DNA/RNA-binding protein Alba-like domain-containing protein (Tc00.1047053504001.10), Trypanosoma cruzi [Q4CW23]

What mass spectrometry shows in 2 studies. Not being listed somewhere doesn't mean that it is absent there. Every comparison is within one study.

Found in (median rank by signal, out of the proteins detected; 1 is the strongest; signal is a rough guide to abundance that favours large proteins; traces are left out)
cultured cells	#54 of 1900 (1 study)
epimastigotes	#130 of 7500 (1 study)
trypomastigotes	#110 of 3400 (1 study)
amastigotes	#130 of 4700 (1 study)
cultured cells	#89 of 1900 (1 study)